**Clostridioides difficile eno, Enolase [Q181T5]**

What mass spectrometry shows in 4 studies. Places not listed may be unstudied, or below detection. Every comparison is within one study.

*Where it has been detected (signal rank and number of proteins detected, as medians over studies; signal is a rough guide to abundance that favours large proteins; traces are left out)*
- cultured cells	rank 22 of 1600 (3 studies, 15 to 94)
- cultured cells (Clostridioides difficile with Agathobacter rectalis)	rank 59 of 1700 (1 study)
- spores	rank 170 of 1100 (1 study)

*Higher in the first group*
- co-culture with Agathobacter rectalis vs mono-culture [Clostridioides difficile 630 grown anaerobically in mGAM medium]: 1.5-fold (n=4)